Dirigent (ZEAMMB73_Zm00001d016189) in Zea mays [A0A1D6H671]

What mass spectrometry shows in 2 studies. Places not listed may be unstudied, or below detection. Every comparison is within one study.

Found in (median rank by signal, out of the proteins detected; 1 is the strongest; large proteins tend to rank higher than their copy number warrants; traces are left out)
- root (Zea mays with Herbaspirillum seropedicae)	no. 320 of 1000 (1 study)

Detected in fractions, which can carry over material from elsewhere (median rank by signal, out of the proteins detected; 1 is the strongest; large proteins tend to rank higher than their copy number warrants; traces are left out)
- root apoplast, apoplastic fluid	no. 310 of 1200 (1 study)

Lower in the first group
- Herbaspirillum seropedicae HRC54 inoculation vs uninoculated, in roots of maize seedlings (var. Dekalb 7815) grown in CaCl2 solution: 2.5× (n=3)